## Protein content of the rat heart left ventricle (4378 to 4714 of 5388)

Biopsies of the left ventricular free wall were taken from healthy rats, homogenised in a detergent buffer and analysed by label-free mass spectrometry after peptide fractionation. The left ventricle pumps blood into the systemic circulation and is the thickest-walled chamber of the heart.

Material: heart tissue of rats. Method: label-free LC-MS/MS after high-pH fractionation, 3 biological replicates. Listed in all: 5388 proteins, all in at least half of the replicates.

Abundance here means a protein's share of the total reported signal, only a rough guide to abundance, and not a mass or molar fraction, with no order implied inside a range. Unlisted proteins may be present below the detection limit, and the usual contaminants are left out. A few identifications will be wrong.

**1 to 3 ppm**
  achalasia, adrenocortical insufficiency, alacrimia (Aaas) [ENSRNOP00000018808]
  Protein ABHD1 (Abhd1) [Q5RK23]
  abhydrolase domain containing 5 (Abhd5) [ENSRNOP00000000239]
  Actin-binding LIM protein 2 (Ablim2) [Q6KC51]
  angiotensin I converting enzyme 2 (Ace2) [ENSRNOP00000047913]
  acyl-CoA thioesterase 8 (Acot8) [ENSRNOP00000020740]
  acyl-CoA synthetase long-chain family member 5 (Acsl5) [ENSRNOP00000022126]
  N-acyl-aromatic-L-amino acid amidohydrolase (carboxylate-forming) (Acy3) [Q5M876]
  Adhesion G protein-coupled receptor F5 (Adgrf5) [Q9WVT0]
  amino-terminal enhancer of split (Aes) [ENSRNOP00000059140]
  ArfGAP with GTPase domain, ankyrin repeat and PH domain 1 (Agap1) [ENSRNOP00000060109]
  argonaute RISC catalytic component 3 (Ago3) [ENSRNOP00000050518]
  allograft inflammatory factor 1-like (Aif1l) [ENSRNOP00000013286]
  A kinase (PRKA) anchor protein 7 (Akap7) [ENSRNOP00000017617]
  autocrine motility factor receptor, E3 ubiquitin protein ligase (Amfr) [ENSRNOP00000026339]
  AMP deaminase 2 (Ampd2) [Q02356]
  anaphase-promoting complex subunit 5 (Anapc5) [ENSRNOP00000001794]
  angiogenin, ribonuclease, RNase A family, 5 (Ang2) [ENSRNOP00000060200]
  ankyrin repeat and LEM domain containing 2 (Ankle2) [ENSRNOP00000053507]
  adaptor-related protein complex 1, sigma 1 subunit (Ap1s1) [ENSRNOP00000001918]
  ArfGAP with RhoGAP domain, ankyrin repeat and PH domain 3 (Arap3) [ENSRNOP00000026342]
  ADP-ribosylation factor related protein 1 (Arfrp1) [ENSRNOP00000019038]
  Rho GTPase-activating protein 44 (Arhgap44) [F1LQX4]
  Rho guanine nucleotide exchange factor (GEF) 10 (Arhgef10) [ENSRNOP00000064046]
  asporin (Aspnl1) [ENSRNOP00000064616]
  Autophagy-related protein 9A (Atg9a) [Q5FWU3]
  ATPase, Na+/K+ transporting, beta 2 polypeptide (Atp1b2) [ENSRNOP00000015076]
  ATPase, Ca++ transporting, type 2C, member 1 (Atp2c1) [ENSRNOP00000018175]
  ATPase, class II, type 9A (Atp9a) [ENSRNOP00000064988]
  dyslexia susceptibility 2-like (AU040320) [ENSRNOP00000016493]
  N-acetyllactosaminide beta-1,3-N-acetylglucosaminyltransferase-like (B3gnt1) [ENSRNOP00000067194]
  BCL2-antagonist/killer 1 (Bak1) [ENSRNOP00000000576]
  Bet1 golgi vesicular membrane trafficking protein (Bet1) [ENSRNOP00000014810]
  Biogenesis of lysosome-related organelles complex 1 subunit 1 (Bloc1s1) [D3ZKU7]
  similar to butyrophilin 3 (Btnl9) [ENSRNOP00000065366]
  calcitonin receptor-like (Calcrl) [ENSRNOP00000006462]
  carbonic anhydrase 3 (Car3) [ENSRNOP00000014177]
  core-binding factor, beta subunit (Cbfb) [ENSRNOP00000019656]
  CCZ1 vacuolar protein trafficking and biogenesis associated (Ccz1b) [ENSRNOP00000001365]
  Cd300 molecule-like family member G (Cd300lg) [ENSRNOP00000064138]
  cyclin-dependent kinase 9 (Cdk9) [ENSRNOP00000037778]
  CDKN2A-interacting protein (Cdkn2aip) [Q5U2X0]
  craniofacial development protein 1 (Cfdp1) [ENSRNOP00000026249]
  cingulin-like 1 (Cgnl1) [ENSRNOP00000023458]
  coiled-coil-helix-coiled-coil-helix domain containing 5 (Chchd5) [ENSRNOP00000024942]
  choroideremia (Rab escort protein 1) (Chm) [ENSRNOP00000000174]
  chloride channel, voltage-sensitive 3 (Clcn3) [ENSRNOP00000045523]
  C-type lectin domain family 14, member A (Clec14a) [ENSRNOP00000038701]
  Cap-specific mRNA (nucleoside-2'-O-)-methyltransferase 1 (Cmtr1) [Q5U2Z5]
  CCR4-NOT transcription complex, subunit 10 (Cnot10) [ENSRNOP00000013817]
  CCR4-NOT transcription complex, subunit 3 (Cnot3) [ENSRNOP00000018017]
  cytochrome c oxidase assembly factor 4 (Coa4) [ENSRNOP00000035296]
  collagen, type IV, alpha 2 (Col4a2) [ENSRNOP00000054270]
  collagen, type IV, alpha 5 (Col4a5) [ENSRNOP00000058823]
  cleavage and polyadenylation specific factor 1, 160kDa (Cpsf1) [ENSRNOP00000061764]
  cytokine receptor-like factor 3 (Crlf3) [ENSRNOP00000067667]
  cartilage-associated protein-like (Crtapl1) [ENSRNOP00000068391]
  Beta-crystallin B1 (Crybb1) [P02523]
  cysteine sulfinic acid decarboxylase (Csad) [ENSRNOP00000016205]
  cysteine and glycine-rich protein 2 (Csrp2) [ENSRNOP00000061356]
  Di-N-acetylchitobiase (Ctbs) [Q01460]
  CTD (carboxy-terminal domain, RNA polymerase II, polypeptide A) phosphatase, subunit 1 (Ctdp1) [ENSRNOP00000060333]
  catenin, beta like 1 (Ctnnbl1) [ENSRNOP00000060192]
  CTR9, Paf1/RNA polymerase II complex component (Ctr9) [ENSRNOP00000023741]
  Cytochrome b-245 chaperone 1 (Cybc1) [Q6AYA6]
  Death-associated protein kinase 3 (Dapk3) [O88764]
  dopamine beta-hydroxylase (dopamine beta-monooxygenase) (Dbh) [ENSRNOP00000057915]
  DDRGK domain containing 1 (Ddrgk1) [ENSRNOP00000036810]
  DENN/MADD domain containing 5B (Dennd5b) [ENSRNOP00000064573]
  DnaJ homolog subfamily C member 16 (Dnajc16) [Q5FVM7]
  DnaJ (Hsp40) homolog, subfamily C, member 30 (Dnajc30) [ENSRNOP00000064946]
  dynamin 1 (Dnm1) [ENSRNOP00000047444]
  dolichol-phosphate mannosyltransferase subunit 3-like (Dpm3) [ENSRNOP00000049779]
  Dr1-associated corepressor (Drap1) [A0JPP1]
  Dymeclin (Dym) [B4F766]
  dynein light chain Tctex-type 1 (Dynlt1) [ENSRNOP00000024656]
  etoposide induced 2.4 (Ei24) [ENSRNOP00000042710]
  engulfment and cell motility 2 (Elmo2) [ENSRNOP00000039023]
  ER membrane protein complex subunit 6 (Emc6) [ENSRNOP00000026168]
  echinoderm microtubule associated protein like 3 (Eml3) [ENSRNOP00000026938]
  Uncharacterized protein (ENSRNOG00000005920) [ENSRNOP00000065346]
  peroxisomal biogenesis factor 5 (ENSRNOG00000010407) [ENSRNOP00000014028]
  Uncharacterized protein (ENSRNOG00000030177) [ENSRNOP00000049032]
  PET117 homolog (S. cerevisiae) (ENSRNOG00000045899) [ENSRNOP00000067112]
  protein disulfide-isomerase A5-like (ENSRNOG00000046127) [ENSRNOP00000045817]
  Uncharacterized protein (ENSRNOG00000046513) [ENSRNOP00000044437]
  Uncharacterized protein (ENSRNOG00000047237) [ENSRNOP00000066034]
  Uncharacterized protein (ENSRNOG00000048696) [ENSRNOP00000047344]
  Uncharacterized protein (ENSRNOG00000050652) [ENSRNOP00000064935]
  EGF domain-specific O-linked N-acetylglucosamine (GlcNAc) transferase (Eogt) [ENSRNOP00000034561]
  Era-like 12S mitochondrial rRNA chaperone 1 (Eral1) [ENSRNOP00000014386]
  ER lipid raft associated 1 (Erlin1) [ENSRNOP00000017268]
  exosome component 7 (Exosc7) [ENSRNOP00000005975]
  Exosome complex component RRP45 (Exosc9) [Q4QR75]
  Fas apoptotic inhibitory molecule 1 (Faim) [Q8R5H8]
  family with sequence similarity 134, member C (Fam134c) [ENSRNOP00000027217]
  NEFA-interacting nuclear protein NIP30 (Fam192a) [ENSRNOP00000024120]
  family with sequence similarity 20, member B (Fam20b) [ENSRNOP00000006018]
  family with sequence similarity 3, member C (Fam3c) [ENSRNOP00000007886]
  striatin interacting protein 2 (Fam40b) [ENSRNOP00000033117]
  F-box and WD-40 domain protein 17 (Fbxw17) [ENSRNOP00000039789]
  Flap endonuclease 1 (Fen1) [Q5XIP6]
  FGFR1 oncogene partner 2 (Fgfr1op2) [ENSRNOP00000039568]
  fibrinogen-like 2 (Fgl2) [ENSRNOP00000017232]
  four and a half LIM domains 3 (Fhl3) [ENSRNOP00000010007]
  formin-like 1 (Fmnl1) [ENSRNOP00000062888]
  fibronectin type III domain containing 3a (Fndc3a) [ENSRNOP00000062773]
  forty-two-three domain containing 1 (Fyttd1) [ENSRNOP00000044272]
  Neuromodulin (Gap43) [P07936]
  Growth arrest-specific protein 6 (Gas6) [Q63772]
  glucosidase beta 2 (Gba2) [ENSRNOP00000022002]
  gamma-glutamylamine cyclotransferase (Ggact) [ENSRNOP00000000118]
  gamma-glutamyl carboxylase (Ggcx) [ENSRNOP00000017928]
  Geranylgeranyl pyrophosphate synthase (Ggps1) [Q6F596]
  G kinase anchoring protein 1 (Gkap1) [ENSRNOP00000026070]
  solute carrier family 2 (facilitated glucose transporter), member 3 (GLUT3) [ENSRNOP00000066684]
  guanine nucleotide binding protein (G protein), beta polypeptide 4 (Gnb4) [ENSRNOP00000014871]
  Guanine nucleotide-binding protein-like 3 (Gnl3) [Q811S9]
  golgin A1 (Golga1) [ENSRNOP00000019703]
  golgin A7 (Golga7) [ENSRNOP00000033324]
  golgi transport 1B (Golt1b) [ENSRNOP00000016937]
  glutathione S-transferase, theta 3 (Gstt3) [ENSRNOP00000055038]
  general transcription factor IIA, 2 (Gtf2a2) [ENSRNOP00000014706]
  GTP binding protein 4 (Gtpbp4) [ENSRNOP00000064860]
  hemoglobin, epsilon 1 (Hbe1) [ENSRNOP00000040010]
  Protein HEXIM1 (Hexim1) [Q5M9G1]
  HGF activator (Hgfac) [ENSRNOP00000013257]
  Protein Hikeshi (Hikeshi) [Q5M808]
  homer homolog 2 (Drosophila) (Homer2) [ENSRNOP00000026158]
  interferon-induced protein 35 (Ifi35) [ENSRNOP00000028067]
  inositol polyphosphate-5-phosphatase J (Inpp5j) [ENSRNOP00000026293]
  cleavage and polyadenylation specific factor 3-like (Ints11) [ENSRNOP00000026725]
  integrator complex subunit 4 (Ints4) [ENSRNOP00000016770]
  IQ motif and Sec7 domain 1 (Iqsec1) [ENSRNOP00000064590]
  integrin, beta 2 (Itgb2) [ENSRNOP00000001639]
  Inositol-trisphosphate 3-kinase B (Itpkb) [P42335]
  inositol 1,4,5-trisphosphate receptor, type 2 (Itpr2) [ENSRNOP00000047905]
  junctional adhesion molecule 2 (Jam2) [ENSRNOP00000049564]
  kinase D-interacting substrate 220 (Kidins220) [ENSRNOP00000063889]
  L1 cell adhesion molecule (L1cam) [ENSRNOP00000053191]
  LEM domain containing 2 (Lemd2) [ENSRNOP00000036495]
  LIX1-like protein (Lix1l) [Q5PQQ7]
  lethal giant larvae homolog 1 (Drosophila) (Llgl1) [ENSRNOP00000005366]
  leucine rich repeat (in FLII) interacting protein 1 (Lrrfip1) [ENSRNOP00000045021]
  LYR motif-containing protein 9 (Lyrm9) [B2RZD7]
  lysozyme C type 2 (Lyz2) [ENSRNOP00000007747]
  melanoma antigen, family D, 2 (Maged2) [ENSRNOP00000042515]
  MAP kinase-activated protein kinase 3 (Mapkapk3) [Q66H84]
  MARVEL (membrane-associating) domain containing 1 (Marveld1) [ENSRNOP00000034288]
  lysophospholipid acyltransferase 7-like (Mboat7) [ENSRNOP00000067213]
  MCF.2 cell line derived transforming sequence-like (Mcf2l) [ENSRNOP00000023352]
  microfibrillar-associated protein 1A (Mfap1a) [ENSRNOP00000021562]
  mindbomb E3 ubiquitin protein ligase 1 (Mib1) [ENSRNOP00000018025]
  mitochondrial calcium uptake 2 (Micu2) [ENSRNOP00000015233]
  mitochondrial elongation factor 1 (Mief1) [ENSRNOP00000023843]
  misshapen-like kinase 1 (Mink1) [ENSRNOP00000050929]
  myeloid cell nuclear differentiation antigen (Mnda) [ENSRNOP00000029762]
  myosin phosphatase Rho interacting protein (Mprip) [ENSRNOP00000045501]
  mannose receptor, C type 2 (Mrc2) [ENSRNOP00000052010]
  MRE11 meiotic recombination 11 homolog A (S. cerevisiae) (Mre11a) [ENSRNOP00000012940]
  mitochondrial ribosomal protein L35 (Mrpl35) [ENSRNOP00000012021]
  murine retrovirus integration site 1 homolog (Mrvi1) [ENSRNOP00000024060]
  mitochondrial methionyl-tRNA formyltransferase (Mtfmt) [ENSRNOP00000019671]
  methylenetetrahydrofolate reductase (NAD(P)H) (Mthfr) [ENSRNOP00000011384]
  myotubularin related protein 1 (Mtmr1) [ENSRNOP00000003638]
  Phosphatidylinositol-3,5-bisphosphate 3-phosphatase MTMR3 (Mtmr3) [Q5PQT2]
  myotubularin related protein 6 (Mtmr6) [ENSRNOP00000062812]
  mitochondrial tRNA translation optimization 1 (Mto1) [ENSRNOP00000053966]
  matrix-remodelling associated 7 (Mxra7) [ENSRNOP00000066378]
  MYC binding protein 2, E3 ubiquitin protein ligase (Mycbp2) [ENSRNOP00000014583]
  N-alpha-acetyltransferase 11 (Naa11) [Q4V8K3]
  neuralized E3 ubiquitin protein ligase 2 (Neurl2) [ENSRNOP00000021217]
  Nuclear transcription factor Y subunit gamma (Nfyc) [Q62725]
  Nibp [ENSRNOP00000065149]
  Nipped-B homolog (Drosophila) (Nipbl) [ENSRNOP00000020954]
  nucleolar and coiled-body phosphoprotein 1 (Nolc1) [ENSRNOP00000025788]
  NOP10 ribonucleoprotein (Nop10) [ENSRNOP00000006887]
  N-acetylneuraminate pyruvate lyase (Npl) [ENSRNOP00000003713]
  nucleophosmin/nucleoplasmin, 3 (Npm3) [ENSRNOP00000023963]
  nuclear respiratory factor 1 (Nrf1) [ENSRNOP00000011851]
  nuclear casein kinase and cyclin-dependent kinase substrate 1 (Nucks1) [ENSRNOP00000065540]
  nucleoporin NUP188 homolog (Nup188) [ENSRNOP00000032298]
  nucleoporin 88 (Nup88) [ENSRNOP00000009015]
  ORMDL sphingolipid biosynthesis regulator 2 (Ormdl2) [ENSRNOP00000047680]
  oxysterol binding protein 2 (Osbp2) [ENSRNOP00000060468]
  oxysterol binding protein-like 2 (Osbpl2) [ENSRNOP00000010632]
  OTU deubiquitinase 7B (Otud7b) [ENSRNOP00000039488]
  prolyl 4-hydroxylase, alpha polypeptide II (P4ha2) [ENSRNOP00000048172]
  p21 protein (Cdc42/Rac)-activated kinase 4 (Pak4) [ENSRNOP00000026966]
  papilin, proteoglycan-like sulfated glycoprotein (Papln) [ENSRNOP00000059411]
  3-phosphoadenosine 5-phosphosulfate synthase 1 (Papss1) [ENSRNOP00000015077]
  3-phosphoadenosine 5-phosphosulfate synthase 2 (Papss2) [ENSRNOP00000014979]
  poly (ADP-ribose) polymerase family, member 10 (Parp10) [ENSRNOP00000006376]
  protocadherin 1 (Pcdh1) [ENSRNOP00000026324]
  protein-L-isoaspartate (D-aspartate) O-methyltransferase domain containing 2 (Pcmtd2) [ENSRNOP00000023989]
  procollagen C-endopeptidase enhancer (Pcolce) [ENSRNOP00000001887]
  Phosducin-like protein (Pdcl) [Q63737]
  protein disulfide isomerase family A, member 2 (Pdia2) [ENSRNOP00000027726]
  All trans-polyprenyl-diphosphate synthase PDSS2 (Pdss2) [Q5U2R1]
  similar to mKIAA1045 protein (Phf24) [ENSRNOP00000043211]
  phosphoglycerate dehydrogenase (Phgdh) [ENSRNOP00000053019]
  phosphatidylinositol 4-kinase, catalytic, beta (Pi4kb) [ENSRNOP00000039342]
  Membrane-associated phosphatidylinositol transfer protein 1 (Pitpnm1) [Q5U2N3]
  plakophilin 4 (Pkp4) [ENSRNOP00000056013]
  phospholipase A2, group VI (cytosolic, calcium-independent) (Pla2g6) [ENSRNOP00000017104]
  5'-3' exonuclease PLD3 (Pld3) [Q5FVH2]
  pleckstrin homology domain containing, family A member 5 (Plekha5) [ENSRNOP00000047573]
  pleckstrin homology domain containing, family F (with FYVE domain) member 2 (Plekhf2) [ENSRNOP00000032124]
  phospholipid transfer protein (Pltp) [ENSRNOP00000022594]
  plexin domain containing 2 (Plxdc2) [ENSRNOP00000000155]
  protein O-glucosyltransferase 1 (Poglut1) [ENSRNOP00000042736]
  polymerase (RNA) II (DNA directed) polypeptide J (Polr2j) [ENSRNOP00000001941]
  polymerase (RNA) mitochondrial (DNA directed) (Polrmt) [ENSRNOP00000032448]
  PTPRF interacting protein, binding protein 2 (liprin beta 2) (Ppfibp2) [ENSRNOP00000047694]
  peptidylprolyl isomerase E (cyclophilin E) (Ppie) [ENSRNOP00000044428]
  protein phosphatase 1, regulatory subunit 13B (Ppp1r13b) [ENSRNOP00000059338]
  Protein phosphatase 1 regulatory subunit 1A (Ppp1r1a) [P19103]
  protein phosphatase 2, regulatory subunit B, delta (Ppp2r2d) [ENSRNOP00000023139]
  protein phosphatase 4, regulatory subunit 2 (Ppp4r2) [ENSRNOP00000030661]
  SMEK homolog 1, suppressor of mek1 (Dictyostelium) (Ppp4r3a) [ENSRNOP00000038439]
  PRA1 domain family, member 2 (Praf2) [ENSRNOP00000048815]
  cAMP-dependent protein kinase type II-beta regulatory subunit (Prkar2b) [P12369]
  Mitochondrial ribonuclease P catalytic subunit (Prorp) [B5DF07]
  phosphoribosyl transferase domain containing 1 (Prtfdc1) [ENSRNOP00000037534]
  proteasome (prosome, macropain) assembly chaperone 1 (Psmg1) [ENSRNOP00000002242]
  Receptor-type tyrosine-protein phosphatase C (Ptprc) [P04157]
  aldehyde dehydrogenase 18 family, member A1 (Pycs) [ENSRNOP00000064584]
  RAB23, member RAS oncogene family (Rab23) [ENSRNOP00000016933]
  RAB27B, member RAS oncogene family (Rab27b) [ENSRNOP00000016369]
  RAB33B, member RAS oncogene family (Rab33b) [ENSRNOP00000017396]
  Rab-3A-interacting protein (Rab3ip) [Q62739]
  mRNA export factor (Rae1) [Q3SWS8]
  Ral GTPase activating protein, alpha subunit 2 (catalytic) (Ralgapa2) [ENSRNOP00000015637]
  retinoic acid receptor responder (tazarotene induced) 2 (Rarres2) [ENSRNOP00000038525]
  Ras association (RalGDS/AF-6) domain family member 3 (Rassf3) [ENSRNOP00000007295]
  retinoblastoma binding protein 5 (Rbbp5) [ENSRNOP00000031945]
  ribosome binding factor A (Rbfa) [ENSRNOP00000042814]
  RNA-binding protein 10 (Rbm10) [P70501]
  RNA binding motif protein 4 (Rbm4) [ENSRNOP00000026612]
  rCG_21092 [ENSRNOP00000051268]
  receptor accessory protein 1 (Reep1) [ENSRNOP00000061062]
  Reticulophagy regulator 1 (Retreg1) [Q5FVM3]
  similar to RIKEN cDNA 3110040N11 (RGD1305713) [ENSRNOP00000026405]
  similar to RIKEN cDNA 2400010D15 (RGD1311805) [ENSRNOP00000017045]
  similar to SAP18 (RGD1561590) [ENSRNOP00000028179]
  similar to fatty acid translocase/CD36 (RGD1565355) [ENSRNOP00000068300]
  similar to RIKEN cDNA D230025D16Rik (RGD621098) [ENSRNOP00000020003]
  RIMS binding protein 2 (Rimbp2) [ENSRNOP00000059643]
  Regulator of microtubule dynamics protein 2 (Rmdn2) [Q498D5]
  Ribonuclease 4 (Rnase4) [O55004]
  ring finger protein 207 (Rnf207) [ENSRNOP00000047020]
  Replication protein A 32 kDa subunit (Rpa2) [Q63528]
  replication protein A3 (Rpa3) [ENSRNOP00000011123]
  regulation of nuclear pre-mRNA domain containing 1A (Rprd1a) [ENSRNOP00000021624]
  Small ribosomal subunit protein uS14 (Rps29) [P62275]
  ribosomal protein S6 kinase, polypeptide 2 (Rps6kb2) [ENSRNOP00000029993]
  Arginine/serine-rich coiled-coil protein 2 (Rsrc2) [Q5PQR4]
  retinoid X receptor alpha (Rxra) [ENSRNOP00000012892]
  proprotein convertase subtilisin/kexin type 1 inhibitor (Saas) [ENSRNOP00000066891]
  sema domain, immunoglobulin domain (Ig), transmembrane domain (TM) and short cytoplasmic domain, (semaphorin) 4B (Sema4b) [ENSRNOP00000030864]
  Serine incorporator 1 (Serinc1) [Q7TNK0]
  N-lysine methyltransferase SETD6 (Setd6) [D3ZSK5]
  SWI5-dependent recombination repair 1 (Sfr1) [ENSRNOP00000016881]
  Sharpin (Sharpin) [Q9EQL9]
  Tyrosine-protein phosphatase non-receptor type substrate 1 (Sirpa) [P97710]
  Solute carrier family 22 member 3 (Slc22a3) [O88446]
  solute carrier family 25 (mitochondrial oxoadipate carrier), member 21 (Slc25a21) [ENSRNOP00000037607]
  solute carrier family 25 (mitochondrial carrier, phosphate carrier), member 25 (Slc25a25) [ENSRNOP00000020206]
  Mitochondrial glutathione transporter SLC25A40 (Slc25a40) [Q498U3]
  Sodium-coupled neutral amino acid transporter 3 (Slc38a3) [Q9JHZ9]
  solute carrier family 39 (zinc transporter), member 14 (Slc39a14) [ENSRNOP00000013066]
  solute carrier family 43 (amino acid system L transporter), member 1 (Slc43a1) [ENSRNOP00000011006]
  solute carrier family 4 (anion exchanger), member 1, adaptor protein (Slc4a1ap) [ENSRNOP00000006525]
  Sodium/hydrogen exchanger 6 (Slc9a6) [D3ZJ86]
  SWI/SNF related, matrix associated, actin dependent regulator of chromatin, subfamily a, member 2 (Smarca2) [ENSRNOP00000016740]
  SWI/SNF related, matrix associated, actin dependent regulator of chromatin, subfamily c, member 1 (Smarcc1) [ENSRNOP00000060434]
  Smith-Magenis syndrome chromosome region, candidate 8 (Smcr8) [ENSRNOP00000006984]
  SMG1 phosphatidylinositol 3-kinase-related kinase (Smg1) [ENSRNOP00000065280]
  hypothetical protein LOC690806 (Smim13) [ENSRNOP00000059626]
  Survival of motor neuron-related-splicing factor 30 (Smndc1) [Q4QQU6]
  sphingomyelin phosphodiesterase 1, acid lysosomal (Smpd1) [ENSRNOP00000024224]
  sorting nexin 17 (Snx17) [ENSRNOP00000029617]
  spondin 1, extracellular matrix protein (Spon1) [ENSRNOP00000046944]
  Serine palmitoyltransferase 1 (Sptlc1) [D4A2H2]
  SRSF protein kinase 2 (Srpk2) [ENSRNOP00000059855]
  serine/threonine kinase 25 (Stk25) [ENSRNOP00000024487]
  syntaxin 5 (Stx5) [ENSRNOP00000025664]
  Sad1 and UNC84 domain containing 1 (Sun1) [ENSRNOP00000045984]
  TAF9B RNA polymerase II, TATA box binding protein (TBP)-associated factor (Taf9b) [ENSRNOP00000068201]
  TAO kinase 2 (Taok2) [ENSRNOP00000061854]
  TBC1 domain family, member 22a (Tbc1d22a) [ENSRNOP00000022945]
  transducin (beta)-like 1 X-linked receptor 1 (Tbl1xr1) [ENSRNOP00000015573]
  testis derived transcript (Tes) [ENSRNOP00000051294]
  transcription factor EB (Tfeb) [ENSRNOP00000037517]
  THO complex 1 (Thoc1) [ENSRNOP00000042658]
  THO complex 7 homolog (Drosophila) (Thoc7) [ENSRNOP00000010675]
  translocase of inner mitochondrial membrane domain containing 1 (Timmdc1) [ENSRNOP00000004023]
  transmembrane and coiled-coil domain family 1 (Tmcc1) [ENSRNOP00000039858]
  transmembrane protein 115 (Tmem115) [ENSRNOP00000031879]
  transmembrane protein 205 (Tmem205) [ENSRNOP00000015684]
  transmembrane protein 223 (Tmem223) [ENSRNOP00000026141]
  Cell cycle control protein 50A (Tmem30a) [Q6AY41]
  transmembrane protein 87A (Tmem87a) [ENSRNOP00000011280]
  transportin 2 (Tnpo2) [ENSRNOP00000005571]
  target of myb1 (chicken)-like 1 (Tom1l1) [ENSRNOP00000003369]
  TRAF type zinc finger domain containing 1 (Trafd1) [ENSRNOP00000036651]
  trafficking protein particle complex 2 (Trappc2) [ENSRNOP00000062350]
  TruB pseudouridine (psi) synthase family member 2 (Trub2) [ENSRNOP00000063203]
  tetraspanin 6 (Tspan6) [ENSRNOP00000005165]
  tubulin alpha-1C chain-like (Tuba1c) [ENSRNOP00000020932]
  tubulin, gamma complex associated protein 3 (Tubgcp3) [ENSRNOP00000060338]
  thioredoxin-like 4 (Txnl4a) [ENSRNOP00000023737]
  ubiquitin-conjugating enzyme E2Q family member 1 (Ube2q1) [ENSRNOP00000028210]
  UBX domain-containing protein 7-like (Ubxn7) [ENSRNOP00000031421]
  uridine-cytidine kinase 1 (Uck1) [ENSRNOP00000015792]
  Putative mitochondrial transporter UCP3 (Ucp3) [P56499]
  Protein unc-45 homolog A (Unc45a) [Q32PZ3]
  UPF3 regulator of nonsense transcripts homolog B (yeast) (Upf3b) [ENSRNOP00000029696]
  ubiquitin specific peptidase 8 (Usp8) [ENSRNOP00000015124]
  vasorin (Vasn) [ENSRNOP00000005490]
  vezatin, adherens junctions transmembrane protein (Vezt) [ENSRNOP00000038458]
  vacuolar protein sorting 37 homolog A (S. cerevisiae) (Vps37a) [ENSRNOP00000016321]
  WD repeat and FYVE domain containing 3 (Wdfy3) [ENSRNOP00000035517]
  WD repeat domain 18 (Wdr18) [ENSRNOP00000016733]
  tRNA (34-2'-O)-methyltransferase regulator WDR6 (Wdr6) [Q5XFW6]
  within bgcn homolog (Drosophila) (Wibg) [ENSRNOP00000050215]
  WAS/WASL interacting protein family, member 1 (Wipf1) [ENSRNOP00000024922]
  exportin 5 (Xpo5) [ENSRNOP00000025921]
  X-ray repair complementing defective repair in Chinese hamster cells 5 (Xrcc5) [ENSRNOP00000021656]
  Yip1 interacting factor homolog A (S. cerevisiae) (Yif1a) [ENSRNOP00000027406]
  YLP motif containing 1 (Ylpm1) [ENSRNOP00000006492]
  yippee-like 5 (Drosophila) (Ypel5) [ENSRNOP00000038910]
  yrdC N(6)-threonylcarbamoyltransferase domain containing (Yrdc) [ENSRNOP00000037600]
  YTH domain containing 2 (Ythdc2) [ENSRNOP00000056847]
  YY1 transcription factor (Yy1) [ENSRNOP00000005743]
  zinc finger, C3HC-type containing 1 (Zc3hc1) [ENSRNOP00000013606]
  zinc finger, RAN-binding domain containing 2 (Zranb2) [ENSRNOP00000052134]